**mrc1a (Macrophage mannose receptor 1) in Danio rerio**

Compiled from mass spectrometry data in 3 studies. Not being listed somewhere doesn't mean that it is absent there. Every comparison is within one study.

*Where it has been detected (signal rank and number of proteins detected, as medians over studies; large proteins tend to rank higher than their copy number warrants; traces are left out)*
endothelial cells | rank 1200 of 2000 (1 study)
larval trunk | rank 2300 of 5700 (1 study)
embryo | rank 4400 of 7700 (1 study)